## 40S ribosomal protein S26 (PLEOSDRAFT_4300), Pleurotus ostreatus [A0A067NTP4]

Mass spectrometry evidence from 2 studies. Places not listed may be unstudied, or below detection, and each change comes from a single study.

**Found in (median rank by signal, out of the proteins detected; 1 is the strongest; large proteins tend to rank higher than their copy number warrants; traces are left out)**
cultured cells; no. 140 of 3500 (2 studies, 130 to 150)

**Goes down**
xylose only vs glucose only as carbon source, in Pleurotus ostreatus mycelium grown in submerged culture: 1.7-fold (n=2)
30% glucose/70% xylose vs glucose only as carbon source, in Pleurotus ostreatus mycelium grown in submerged culture: 1.5-fold (n=2)